# Retinoic acid-induced neuronal differentiation of human SH-SY5Y cells: whole-cell proteome after 7 days (1 to 332 of 997)

SH-SY5Y neuroblastoma cells were kept for 7 days in low-serum medium with or without 10 µM all-trans retinoic acid, a vitamin A metabolite that activates nuclear retinoic acid receptors and drives these cells toward a neuron-like phenotype with long processes. Both groups received the same low-serum medium, so the comparison isolates the effect of retinoic acid. Whole-cell proteomes were measured by label-free mass spectrometry.

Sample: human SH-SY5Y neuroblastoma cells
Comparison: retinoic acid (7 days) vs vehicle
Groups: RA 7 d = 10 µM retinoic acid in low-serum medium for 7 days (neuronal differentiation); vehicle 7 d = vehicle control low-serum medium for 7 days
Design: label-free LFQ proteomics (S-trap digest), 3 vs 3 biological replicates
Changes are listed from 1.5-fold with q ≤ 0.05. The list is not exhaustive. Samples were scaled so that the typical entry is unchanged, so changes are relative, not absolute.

Of 3244 proteins compared, 479 were higher and 518 lower in “RA 7 d” than in “vehicle 7 d”.

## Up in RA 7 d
Cellular retinoic acid-binding protein 2 (CRABP2) | 43×, 3/3 agree
Secretogranin-2 (SCG2) | 20×, 3/3 agree
Neurofilament light polypeptide (NEFL) | 18×, 3/3 agree
GRB10-interacting GYF protein 2 (GIGYF2) | 12×, 2/2 agree
Lysophosphatidylcholine acyltransferase 2 (LPCAT2) | 11×, 3/3 agree
Nicastrin (NCSTN) | 7.6×, 3/3 agree
Importin-8 (IPO8) | 6.5×, 3/3 agree
WD repeat-containing protein 11 (WDR11) | 6.2×, 3/3 agree
CAP-Gly domain-containing linker protein 2 (CLIP2) | 5.6×, 3/3 agree
Lysosomal Pro-X carboxypeptidase (PRCP) | 5.4×, 3/3 agree
Diablo IAP-binding mitochondrial protein (DIABLO) | 5.1×, 3/3 agree
Alpha-taxilin (TXLNA) | 4.8×, 3/3 agree
Signal transducer and activator of transcription 1-alpha/beta (STAT1) | 4.8×, 3/3 agree
Cleavage and polyadenylation specificity factor subunit 2 (CPSF2) | 4.8×, 3/3 agree
SWI/SNF-related matrix-associated actin-dependent regulator of chromatin subfamily A member 4 (SMARCA4) | 4.7×, 3/3 agree
ATP-dependent translocase ABCB1 (ABCB1) | 4.7×, 3/3 agree
Retinol-binding protein 1 (RBP1) | 4.5×, 3/3 agree
Secretogranin-1 (CHGB) | 4.4×, 3/3 agree
Microtubule-associated protein 1 light chain 3 alpha (MAP1LC3A) | 3.9×, 3/3 agree
NBAS subunit of NRZ tethering complex (NBAS) | 3.9×, 2/2 agree
Oxaloacetate tautomerase FAHD1, mitochondrial (FAHD1) | 3.8×, 3/3 agree
Cathepsin B (CTSB) | 3.7×, 3/3 agree
Neurosecretory protein VGF (VGF) | 3.7×, 3/3 agree
Integrin beta-1 (ITGB1) | 3.7×, 3/3 agree
Cytosolic Fe-S cluster assembly factor NUBP2 (NUBP2) | 3.6×, 3/3 agree
Neural cell adhesion molecule L1 (L1CAM) | 3.6×, 3/3 agree
Neurofilament medium polypeptide (NEFM) | 3.5×, 3/3 agree
Fanconi anemia group I protein (FANCI) | 3.5×, 3/3 agree
Small ribosomal subunit protein mS34 (MRPS34) | 3.5×, 3/3 agree
Apoptosis regulator Bcl-2 (BCL2) | 3.5×, 3/3 agree
4-aminobutyrate aminotransferase, mitochondrial (ABAT) | 3.5×, 3/3 agree
Mitogen-activated protein kinase 14 (MAPK14) | 3.4×, 3/3 agree
Alpha-internexin (INA) | 3.3×, 3/3 agree
Serine/threonine-protein kinase TBK1 (TBK1) | 3.3×, 3/3 agree
Cytoplasmic phosphatidylinositol transfer protein 1 (PITPNC1) | 3.2×, 3/3 agree
Cathepsin D (CTSD) | 3.2×, 3/3 agree
Dihydropyrimidinase-related protein 3 (DPYSL3) | 3.1×, 3/3 agree
Septin-6 (SEPTIN6) | 3.1×, 3/3 agree
Inositol-3-phosphate synthase 1 (ISYNA1) | 3×, 3/3 agree
Band 4.1-like protein 5 (EPB41L5/EPB41L4B) | 3×, 3/3 agree
Protein unc-13 homolog D (UNC13D) | 3×, 3/3 agree
Target of Myb1 membrane trafficking protein (TOM1) | 2.9×, 3/3 agree
Galectin-1 (LGALS1) | 2.9×, 3/3 agree
Lipoamide acyltransferase component of branched-chain alpha-keto acid dehydrogenase complex, mitochondrial (DBT) | 2.9×, 3/3 agree
Lysosomal protective protein (CTSA) | 2.9×, 3/3 agree
Serine/threonine-protein kinase DCLK1 (DCLK1) | 2.8×, 3/3 agree
Glycogen debranching enzyme (AGL) | 2.8×, 3/3 agree
Beta-enolase (ENO3) | 2.8×, 3/3 agree
Epoxide hydrolase 1 (EPHX1) | 2.7×, 3/3 agree
NAC-alpha domain-containing protein 1 (NACAD) | 2.7×, 3/3 agree
Probable ATP-dependent RNA helicase DDX59 (DDX59) | 2.7×, 2/2 agree
Zinc finger protein 687 (ZNF687) | 2.6×, 2/2 agree
Ubiquinone biosynthesis protein COQ9, mitochondrial (COQ9) | 2.6×, 3/3 agree
Putative phospholipase B-like 2 (PLBD2) | 2.6×, 3/3 agree
Vigilin (HDLBP) | 2.6×, 3/3 agree
NPC intracellular cholesterol transporter 2 (NPC2) | 2.6×, 3/3 agree
Intermembrane lipid transfer protein VPS13C (VPS13C) | 2.6×, 3/3 agree
Ankyrin-2 (ANK2) | 2.6×, 3/3 agree
Galectin-3-binding protein (LGALS3BP) | 2.6×, 3/3 agree
Neurofilament heavy polypeptide (NEFH) | 2.5×, 3/3 agree
Cadherin-2 (CDH2/CDH4) | 2.5×, 3/3 agree
V-type proton ATPase subunit G 1 (ATP6V1G1/ATP6V1G2) | 2.5×, 2/2 agree
Ganglioside GM2 activator (GM2A) | 2.5×, 3/3 agree
Very long-chain specific acyl-CoA dehydrogenase, mitochondrial (ACADVL) | 2.4×, 3/3 agree
PRA1 family protein 2 (PRAF2) | 2.4×, 3/3 agree
Lysosomal alpha-glucosidase (GAA) | 2.4×, 3/3 agree
OCIA domain-containing protein 2 (OCIAD2) | 2.4×, 3/3 agree
Beta-galactosidase (GLB1) | 2.4×, 3/3 agree
ADP-ribosylation factor-binding protein GGA1 (GGA1) | 2.4×, 3/3 agree
Nucleolar protein 11 (NOL11) | 2.3×, 3/3 agree
Annexin A4 (ANXA4) | 2.3×, 3/3 agree
AP-2 complex subunit alpha-2 (AP2A2) | 2.3×, 3/3 agree
WASH complex subunit 4 (WASHC4) | 2.3×, 3/3 agree
Guanine nucleotide-binding protein G(q) subunit alpha (GNAQ) | 2.3×, 3/3 agree
Microtubule-associated protein 1 light chain 3 beta (MAP1LC3B/MAP1LC3B2) | 2.3×, 3/3 agree
Poly(rC)-binding protein 3 (PCBP3) | 2.3×, 3/3 agree
Hepatoma-derived growth factor-related protein 3 (HDGFL3) | 2.3×, 3/3 agree
Protein NDRG4 (NDRG4) | 2.3×, 3/3 agree
Prelamin-A/C (LMNA) | 2.3×, 3/3 agree
Cell division cycle protein 16 homolog (CDC16) | 2.3×, 2/2 agree
Estrogen-related receptor gamma (ESRRG) | 2.3×, 3/3 agree
5'-3' exonuclease PLD3 (PLD3) | 2.2×, 3/3 agree
TP53-binding protein 1 (TP53BP1) | 2.2×, 3/3 agree

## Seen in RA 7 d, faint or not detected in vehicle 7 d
Chromodomain-helicase-DNA-binding protein 3 (CHD3) | 3/3 replicates
Cytochrome P450 26B1 (CYP26B1) | 3/3 replicates
Sodium channel protein type 9 subunit alpha (SCN9A/SCN3A/SCN2A) | 3/3 replicates
Major facilitator superfamily domain-containing protein 10 (MFSD10) | 3/3 replicates
Neural cell adhesion molecule 2 (NCAM2) | 3/3 replicates
Neuroblast differentiation-associated protein AHNAK (AHNAK) | 3/3 replicates
Copper-transporting ATPase 1 (ATP7A/ATP7B) | 3/3 replicates
Integrin alpha-1 (ITGA1) | 3/3 replicates
Gamma-adducin (ADD3) | 3/3 replicates
Quinone oxidoreductase PIG3 (TP53I3) | 3/3 replicates
Proto-oncogene tyrosine-protein kinase receptor Ret (RET) | 3/3 replicates
Synaptophysin (SYP) | 3/3 replicates
Galectin-3 (LGALS3) | 3/3 replicates
Pleckstrin homology domain-containing family A member 6 (PLEKHA6) | 3/3 replicates
Delta(14)-sterol reductase TM7SF2 (TM7SF2) | 3/3 replicates
Cytochrome c oxidase subunit 7A2, mitochondrial (COX7A2) | 3/3 replicates
Secretagogin (SCGN) | 3/3 replicates
AN1-type zinc finger protein 1 (ZFAND1) | 3/3 replicates
Tubulin polymerization-promoting protein family member 3 (TPPP3) | 3/3 replicates
Fibronectin (FN1) | 3/3 replicates
NADH-cytochrome b5 reductase 1 (CYB5R1) | 3/3 replicates
Putative RNA-binding protein 15B (RBM15B) | 3/3 replicates
Cytochrome P450 26A1 (CYP26A1) | 3/3 replicates
Cysteine and glycine-rich protein 2 (CSRP2) | 3/3 replicates
Metallophosphoesterase MPPED2 (MPPED2/MPPED1) | 3/3 replicates
Nucleoside diphosphate kinase 3 (NME3) | 3/3 replicates
Cyclin-dependent kinase 4 (CDK4) | 3/3 replicates
NAD(P)H dehydrogenase [quinone] 1 (NQO1) | 3/3 replicates
Leukocyte surface antigen CD47 (CD47) | 3/3 replicates
Transmembrane ascorbate-dependent reductase CYB561 (CYB561) | 3/3 replicates
Proton-coupled zinc antiporter SLC30A9, mitochondrial (SLC30A9) | 3/3 replicates
ADP-ribosylation factor-like protein 8B (ARL8B) | 3/3 replicates
Perilipin-2 (PLIN2) | 3/3 replicates
Calcium/calmodulin-dependent protein kinase type II subunit gamma (CAMK2G) | 3/3 replicates
Insulin-like growth factor-binding protein-like 1 (IGFBPL1) | 3/3 replicates
Myeloid-associated differentiation marker (MYADM) | 3/3 replicates
Lysosomal acid phosphatase (ACP2) | 3/3 replicates
Voltage-dependent calcium channel subunit alpha-2/delta-2 (CACNA2D2) | 3/3 replicates
Mammalian ependymin-related protein 1 (EPDR1) | 3/3 replicates
Phosphofurin acidic cluster sorting protein 1 (PACS1) | 3/3 replicates
Junction plakoglobin (JUP) | 3/3 replicates
Arf-GAP with SH3 domain, ANK repeat and PH domain-containing protein 2 (ASAP2) | 3/3 replicates
Biorientation of chromosomes in cell division protein 1-like 1 (BOD1L1/BOD1) | 3/3 replicates
Dipeptidyl peptidase 2 (DPP7) | 3/3 replicates
NAD kinase 2, mitochondrial (NADK2) | 3/3 replicates
Arylsulfatase B (ARSB) | 3/3 replicates
Peroxidasin homolog (PXDN) | 3/3 replicates
ALK tyrosine kinase receptor (ALK/LTK) | 3/3 replicates
Growth/differentiation factor 15 (GDF15) | 3/3 replicates
Polypeptide N-acetylgalactosaminyltransferase 2 (GALNT2) | 3/3 replicates
Cytochrome c oxidase assembly protein COX20, mitochondrial (COX20) | 3/3 replicates
Mitochondrial carrier homolog 1 (MTCH1) | 3/3 replicates
Lipase maturation factor 2 (LMF2) | 3/3 replicates
Syntaxin-1A (STX1A) | 3/3 replicates
Protein sel-1 homolog 1 (SEL1L) | 3/3 replicates
Carnitine O-acetyltransferase (CRAT) | 3/3 replicates
Small ribosomal subunit protein uS11m (MRPS11) | 3/3 replicates
GDP-fucose protein O-fucosyltransferase 2 (POFUT2) | 3/3 replicates
Y-box-binding protein 2 (YBX2) | 3/3 replicates
Synaptopodin (SYNPO) | 3/3 replicates
LEM domain-containing protein 2 (LEMD2) | 3/3 replicates
RCC1-like G exchanging factor-like protein (RCC1L) | 3/3 replicates
Argininosuccinate lyase (ASL) | 3/3 replicates
Glutathione peroxidase 1 (GPX1) | 3/3 replicates
SH2 domain-containing adapter protein D (SHD) | 3/3 replicates
Protein canopy homolog 4 (CNPY4) | 3/3 replicates
LisH domain-containing protein ARMC9 (ARMC9) | 3/3 replicates
AP2-associated protein kinase 1 (AAK1/BMP2K) | 3/3 replicates
Carboxypeptidase E (CPE) | 3/3 replicates
tRNA N6-adenosine threonylcarbamoyltransferase (OSGEP) | 3/3 replicates
Lysosomal alpha-mannosidase (MAN2B1) | 3/3 replicates
PDZ and LIM domain protein 5 (PDLIM5) | 3/3 replicates
Phostensin (PPP1R18) | 3/3 replicates
Leukocyte elastase inhibitor (SERPINB1) | 3/3 replicates
Cytosolic arginine sensor for mTORC1 subunit 2 (CASTOR2/CASTOR1) | 3/3 replicates
Ras-related protein Rab-39B (RAB39B) | 3/3 replicates
Cytosolic Fe-S cluster assembly factor NUBP1 (NUBP1) | 3/3 replicates
Long-chain fatty acid transport protein 3 (SLC27A3) | 3/3 replicates
Microtubule-associated protein 1A (MAP1A) | 3/3 replicates
ADP-ribosylation factor-like protein 6 (ARL6) | 3/3 replicates
LIM and calponin homology domains-containing protein 1 (LIMCH1) | 3/3 replicates
Deoxyguanosine kinase, mitochondrial (DGUOK) | 3/3 replicates
BTB/POZ domain-containing protein KCTD12 (KCTD12/KCTD16/KCTD8) | 3/3 replicates

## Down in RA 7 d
Retrotransposon-like protein 1 (RTL1) | 16×, 3/3 agree
N-alpha-acetyltransferase 16, NatA auxiliary subunit (NAA16) | 16×, 2/2 agree
RNA-binding protein FXR1 (FXR1) | 15×, 3/3 agree
RNA-binding protein 26 (RBM26) | 12×, 3/3 agree
Guanine nucleotide-exchange factor SEC12 (PREB) | 7.7×, 3/3 agree
Condensin-2 complex subunit D3 (NCAPD3) | 7.1×, 3/3 agree
UDP-N-acetylhexosamine pyrophosphorylase (UAP1) | 5.8×, 2/2 agree
Peptidyl-prolyl cis-trans isomerase FKBP9 (FKBP9/FKBP9P1) | 5.8×, 3/3 agree
Vacuolar protein sorting-associated protein 16 homolog (VPS16) | 5.7×, 3/3 agree
Nuclear pore complex protein Nup98-Nup96 (NUP98) | 5.7×, 3/3 agree
Sec1 family domain-containing protein 2 (SCFD2) | 5.5×, 3/3 agree
Glutamyl-tRNA(Gln) amidotransferase subunit B, mitochondrial (GATB) | 5.5×, 3/3 agree
Beta-adducin (ADD2) | 5.2×, 3/3 agree
Protein timeless homolog (TIMELESS) | 5.2×, 2/2 agree
L-2-hydroxyglutarate dehydrogenase, mitochondrial (L2HGDH) | 5.1×, 3/3 agree
Contactin-1 (CNTN1) | 5.1×, 3/3 agree
Translation initiation factor eIF2B subunit beta (EIF2B2) | 5.1×, 3/3 agree
DNA primase large subunit (PRIM2) | 5×, 3/3 agree
Eukaryotic translation initiation factor 3 subunit C (EIF3C/EIF3CL) | 5×, 3/3 agree
Midasin (MDN1/NF1) | 4.5×, 3/3 agree
FH1/FH2 domain-containing protein 1 (FHOD1) | 4.4×, 2/2 agree
Serine/threonine-protein kinase MRCK beta (CDC42BPB/DMPK/CDC42BPG) | 4.4×, 3/3 agree
Exportin-7 (XPO7) | 4.1×, 3/3 agree
Branched-chain-amino-acid aminotransferase, cytosolic (BCAT1) | 4×, 2/2 agree
E3 ubiquitin-protein ligase UHRF1 (UHRF1) | 3.8×, 2/2 agree
General transcription factor 3C polypeptide 2 (GTF3C2) | 3.6×, 3/3 agree
HEAT repeat-containing protein 6 (HEATR6) | 3.5×, 3/3 agree
DNA-directed RNA polymerase I subunit RPA2 (POLR1B) | 3.5×, 2/2 agree
ATP-citrate synthase (ACLY) | 3.3×, 3/3 agree
A-kinase anchor protein 9 (AKAP9) | 3.3×, 2/2 agree
Programmed cell death protein 4 (PDCD4) | 3.2×, 2/2 agree
Phosphoinositide 3-kinase regulatory subunit 4 (PIK3R4) | 3.2×, 3/3 agree
Ubiquitin carboxyl-terminal hydrolase 15 (USP15) | 3.2×, 3/3 agree
DNA-directed RNA polymerase, mitochondrial (POLRMT) | 3.2×, 3/3 agree
Spectrin beta chain, non-erythrocytic 2 (SPTBN2) | 3.2×, 3/3 agree
Amidophosphoribosyltransferase (PPAT) | 3.2×, 2/2 agree
Ubiquitin carboxyl-terminal hydrolase 22 (USP22/USP27X) | 3.2×, 3/3 agree
Survival motor neuron protein (SMN1) | 3.2×, 2/2 agree
Ribonucleoside-diphosphate reductase large subunit (RRM1) | 3.1×, 3/3 agree
Cystathionine beta-synthase (CBS) | 3.1×, 3/3 agree
Protein unc-45 homolog A (UNC45A) | 3.1×, 2/2 agree
Structural maintenance of chromosomes protein 4 (SMC4) | 3.1×, 3/3 agree
Protein phosphatase 1E (PPM1E) | 3.1×, 3/3 agree
Leucine-rich repeat-containing protein 40 (LRRC40) | 3×, 3/3 agree
Small ribosomal subunit protein mS26 (MRPS26) | 3×, 3/3 agree
Replication factor C subunit 4 (RFC4) | 2.8×, 3/3 agree
Large ribosomal subunit protein eL32 (RPL32) | 2.8×, 3/3 agree
Radixin (RDX/MSN) | 2.7×, 3/3 agree
Protein deacetylase HDAC6 (HDAC6) | 2.7×, 3/3 agree
Monofunctional C1-tetrahydrofolate synthase, mitochondrial (MTHFD1L) | 2.7×, 3/3 agree
Heat shock 70 kDa protein 12A (HSPA12A) | 2.6×, 3/3 agree
Negative elongation factor A (NELFA) | 2.6×, 3/3 agree
Ribosome biogenesis protein WDR12 (WDR12) | 2.6×, 3/3 agree
E3 ubiquitin-protein ligase listerin (LTN1) | 2.5×, 2/2 agree
Proteasome activator complex subunit 3 (PSME3) | 2.5×, 3/3 agree
Dopamine beta-hydroxylase (DBH) | 2.4×, 3/3 agree
Glucocorticoid-induced transcript 1 protein (GLCCI1) | 2.4×, 3/3 agree
Methyl-CpG-binding domain protein 3 (MBD3/MBD2) | 2.4×, 3/3 agree
Myb-binding protein 1A (MYBBP1A) | 2.4×, 3/3 agree
Probable ATP-dependent RNA helicase DDX47 (DDX47) | 2.4×, 3/3 agree
Kinesin-like protein KIF11 (KIF11) | 2.4×, 2/2 agree
Prefoldin subunit 2 (PFDN2) | 2.4×, 3/3 agree
Fatty acid synthase (FASN) | 2.4×, 3/3 agree
Peptidyl-prolyl cis-trans isomerase FKBP4 (FKBP4) | 2.3×, 3/3 agree
Nucleolar RNA helicase 2 (DDX21) | 2.3×, 3/3 agree
Importin-11 (IPO11) | 2.3×, 3/3 agree
Cyclin-dependent kinase 6 (CDK6) | 2.3×, 3/3 agree
Mitochondrial import inner membrane translocase subunit TIM44 (TIMM44) | 2.3×, 3/3 agree
Ubiquilin-4 (UBQLN4) | 2.3×, 3/3 agree
Nucleoside diphosphate kinase, mitochondrial (NME4) | 2.3×, 2/2 agree
THO complex subunit 1 (THOC1) | 2.3×, 2/2 agree
Phosphoserine aminotransferase (PSAT1) | 2.3×, 3/3 agree
BH3-interacting domain death agonist (BID) | 2.3×, 3/3 agree
U3 small nucleolar RNA-associated protein 15 homolog (UTP15) | 2.3×, 3/3 agree
Solute carrier family 2, facilitated glucose transporter member 1 (SLC2A1) | 2.2×, 3/3 agree
N-alpha-acetyltransferase 25, NatB auxiliary subunit (NAA25) | 2.2×, 2/2 agree
Condensin complex subunit 1 (NCAPD2) | 2.2×, 3/3 agree
ATP-dependent RNA helicase DHX8 (DHX8) | 2.2×, 3/3 agree
Tyrosine-protein kinase Lyn (LYN/HCK) | 2.2×, 3/3 agree
Pachytene checkpoint protein 2 homolog (TRIP13) | 2.2×, 3/3 agree
Large ribosomal subunit protein mL65 (MRPS30) | 2.2×, 3/3 agree
Nucleolar complex protein 4 homolog (NOC4L) | 2.2×, 3/3 agree
Cullin-4B (CUL4B) | 2.2×, 3/3 agree

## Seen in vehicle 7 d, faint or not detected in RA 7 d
E3 ubiquitin-protein ligase MYCBP2 (MYCBP2) | 3/3 replicates
Inhibitor of nuclear factor kappa-B kinase subunit alpha (CHUK) | 3/3 replicates
Large ribosomal subunit protein uL18m (MRPL18) | 3/3 replicates
Ubiquitin-conjugating enzyme E2 S (UBE2S) | 3/3 replicates
Ribosomal RNA processing protein 1 homolog B (RRP1B) | 3/3 replicates
Protein delta homolog 1 (DLK1) | 3/3 replicates
Coiled-coil-helix-coiled-coil-helix domain-containing protein 2 (CHCHD2/CHCHD2P9) | 3/3 replicates
Myc-associated zinc finger protein (MAZ) | 3/3 replicates
Visinin-like protein 1 (VSNL1) | 3/3 replicates
Thy-1 membrane glycoprotein (THY1) | 3/3 replicates
YTH domain-containing protein 1 (YTHDC1) | 3/3 replicates
Complexin-2 (CPLX2) | 3/3 replicates
RNA-binding protein NOB1 (NOB1) | 3/3 replicates
Transcription factor 4 (TCF4) | 3/3 replicates
Interferon regulatory factor 2-binding protein 2 (IRF2BP2) | 3/3 replicates
Golgi integral membrane protein 4 (GOLIM4) | 3/3 replicates
Large ribosomal subunit protein mL66 (MRPS18A) | 3/3 replicates
Condensin complex subunit 3 (NCAPG) | 3/3 replicates
Ubiquitin-conjugating enzyme E2 T (UBE2T) | 3/3 replicates
Thymidylate synthase (TYMS) | 3/3 replicates
SWI/SNF-related matrix-associated actin-dependent regulator of chromatin subfamily D member 2 (SMARCD2) | 3/3 replicates
Small ribosomal subunit protein mS25 (MRPS25) | 3/3 replicates
Exosome complex component CSL4 (EXOSC1) | 3/3 replicates
Protein jagunal homolog 1 (JAGN1) | 3/3 replicates
Tumor protein D52 (TPD52) | 3/3 replicates
Nucleoplasmin-3 (NPM3) | 3/3 replicates
Coiled-coil domain-containing protein 25 (CCDC25) | 3/3 replicates
Deoxyribonuclease TATDN1 (TATDN1) | 3/3 replicates
Adipose-secreted signaling protein (ADISSP) | 3/3 replicates
DnaJ homolog subfamily C member 7 (DNAJC7) | 3/3 replicates
Ribose-phosphate pyrophosphokinase 2 (PRPS2) | 3/3 replicates
Endoplasmic reticulum membrane protein complex subunit 7 (EMC7) | 3/3 replicates
Polyhomeotic-like protein 2 (PHC2) | 3/3 replicates
Hydroxymethylglutaryl-CoA synthase, cytoplasmic (HMGCS1/HMGCS2) | 3/3 replicates
Coiled-coil domain-containing protein 6 (CCDC6) | 3/3 replicates
BRI3-binding protein (BRI3BP) | 3/3 replicates
Squalene synthase (FDFT1) | 3/3 replicates
Forkhead box protein K1 (FOXK1) | 3/3 replicates
Glycine dehydrogenase (decarboxylating), mitochondrial (GLDC) | 3/3 replicates
ATPase family AAA domain-containing protein 3B (ATAD3B) | 3/3 replicates
Inosine-5'-monophosphate dehydrogenase 1 (IMPDH1) | 3/3 replicates
E3 ubiquitin-protein ligase TRIM33 (TRIM33) | 3/3 replicates
Hexokinase-2 (HK2/HK3) | 3/3 replicates
Structural maintenance of chromosomes protein 1B (SMC1B) | 3/3 replicates
Jupiter microtubule associated homolog 2 (JPT2) | 3/3 replicates
Stromal membrane-associated protein 1 (SMAP1) | 3/3 replicates
Testis-specific Y-encoded-like protein 5 (TSPYL5) | 3/3 replicates
Elongator complex protein 2 (ELP2) | 3/3 replicates
Translational activator of cytochrome c oxidase 1 (TACO1) | 3/3 replicates
Gem-associated protein 5 (GEMIN5) | 3/3 replicates
60S ribosome subunit biogenesis protein NIP7 homolog (NIP7) | 3/3 replicates
Torsin-1A-interacting protein 2 (TOR1AIP2) | 3/3 replicates
Zinc finger MYM-type protein 3 (ZMYM3) | 3/3 replicates
Large ribosomal subunit protein uL11m (MRPL11) | 3/3 replicates
Kinetochore protein Spc24 (SPC24) | 3/3 replicates
Ubiquitin-conjugating enzyme E2 G2 (UBE2G2) | 3/3 replicates
U6 snRNA-associated Sm-like protein LSm1 (LSM1) | 3/3 replicates
Protein FAM136A (FAM136A) | 3/3 replicates
Ras-related protein Rab-3A (RAB3A) | 3/3 replicates
Elongator complex protein 1 (ELP1) | 3/3 replicates
Alanyl-tRNA editing protein Aarsd1 (AARSD1) | 3/3 replicates
Mediator of DNA damage checkpoint protein 1 (MDC1) | 3/3 replicates
RNA polymerase II-associated factor 1 homolog (PAF1) | 3/3 replicates
Cytosolic 5'-nucleotidase 1A (NT5C1A) | 3/3 replicates
Protein MON2 homolog (MON2) | 3/3 replicates
DCN1-like protein 5 (DCUN1D5/DCUN1D4) | 3/3 replicates
Gephyrin (GPHN) | 3/3 replicates
Sigma non-opioid intracellular receptor 1 (SIGMAR1) | 3/3 replicates
Glutamate-rich WD repeat-containing protein 1 (GRWD1) | 3/3 replicates
RRP15-like protein (RRP15) | 3/3 replicates
KIF-binding protein (KIFBP) | 3/3 replicates
Dipeptidyl peptidase 1 (CTSC) | 3/3 replicates
Lymphokine-activated killer T-cell-originated protein kinase (PBK) | 3/3 replicates
Protein DOP1B (DOP1B) | 3/3 replicates
Heat shock 70 kDa protein 4L (HSPA4L) | 3/3 replicates
Spliceosome-associated protein CWC27 homolog (CWC27) | 3/3 replicates
Queuine tRNA-ribosyltransferase catalytic subunit 1 (QTRT1) | 3/3 replicates
COP9 signalosome complex subunit 7a (COPS7A) | 3/3 replicates
Prefoldin subunit 4 (PFDN4) | 3/3 replicates
DnaJ homolog subfamily A member 3, mitochondrial (DNAJA3) | 3/3 replicates
Bifunctional arginine demethylase and lysyl-hydroxylase JMJD6 (JMJD6) | 3/3 replicates
dCTP pyrophosphatase 1 (DCTPP1) | 3/3 replicates
Mevalonate kinase (MVK) | 3/3 replicates

Direct retinoic acid targets rise sharply, including CRABP2, RBP1 and the retinoic acid-degrading enzyme CYP26B1, which was detected only in treated cells. Neuronal and neurosecretory proteins increase as well: the neurofilaments NEFL and NEFM, secretogranins SCG2 and CHGB, VGF, L1CAM, and RET, NCAM2 and synaptophysin, the last three detected only with retinoic acid. Proliferation machinery such as MCM3, MCM5, UHRF1, PRIM2 and TIMELESS goes down, consistent with cells leaving the cell cycle.